Putative 4-hydroxy-4-methyl-2-oxoglutarate aldolase 3 (At5g56260), Arabidopsis thaliana [Q9FH13]

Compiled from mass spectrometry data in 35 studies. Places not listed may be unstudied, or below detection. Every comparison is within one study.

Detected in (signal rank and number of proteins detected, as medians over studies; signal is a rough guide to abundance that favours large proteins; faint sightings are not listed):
- shoot [no. 1500 of 6000 (3 studies, 230 to 1900)]
- leaf [no. 1100 of 2900 (8 studies, middle half 510 to 1500)]
- leaf epidermis (Arabidopsis thaliana with Fusarium graminearum) [no. 1500 of 3600 (1 study)]
- root [no. 2100 of 7600 (3 studies, 280 to 5600)]
- seedling [no. 1800 of 4900 (13 studies, middle half 950 to 2100)]
- leaf epidermis [no. 1600 of 3700 (1 study)]
- rosette [no. 1900 of 4600 (2 studies, 1200 to 2700)]
- dry seed [no. 1500 of 2800 (1 study)]
- seed [no. 2600 of 7800 (1 study)]
- whole plant [no. 2500 of 4900 (3 studies, 2300 to 2700)]
- cell suspension culture [no. 2600 of 4800 (1 study)]

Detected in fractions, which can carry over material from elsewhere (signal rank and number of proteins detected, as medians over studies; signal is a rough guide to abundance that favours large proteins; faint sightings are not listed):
- seedling, heat-stable proteome [no. 180 of 650 (1 study)]
- hypocotyl, cytosol [no. 530 of 2900 (1 study)]

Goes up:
- seeds of Arabidopsis thaliana accession Col-0; imbibed (48 h) vs after-ripened seeds, monosomal fraction: 5.9x (n=3)
- seeds of Arabidopsis thaliana accession Col-0; imbibed (48 h) vs freshly harvested seeds, polysomal fraction: 3.2x (n=3)
- seeds of Arabidopsis thaliana accession Cvi-0; imbibed (48 h) vs after-ripened seeds, monosomal fraction: 1.9x (n=3)
- rof1 rof2 double mutant Arabidopsis thaliana seedlings vs wild-type Arabidopsis thaliana seedlings; rof1 rof2 double mutant vs wild type, both at 22 °C: 1.8x (n=3)
- 8-day-old dark-grown seedlings of Arabidopsis thaliana; lon1-1 mutant vs wild type Col-0: 1.6x (n=3)
- Arabidopsis thaliana Col-0 plants; nitrogen starvation vs control with nitrogen: 1.6x (n=4)
- Arabidopsis thaliana plants; nitrogen starvation vs control with nitrogen, in atg5 knockout: 2.1x (n=4)
- Arabidopsis thaliana plants; nitrogen starvation vs control with nitrogen, in atg7 knockout: 1.8x (n=4)
- Arabidopsis thaliana plants; nitrogen starvation vs control with nitrogen, in atg8 nine-gene mutant: 1.8x (n=4)

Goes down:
- seeds of Arabidopsis thaliana accession Cvi-0 vs seeds of Arabidopsis thaliana accession Col-0; Cvi-0 vs Col-0, imbibed seeds, polysomal fraction: 2.5x (n=3)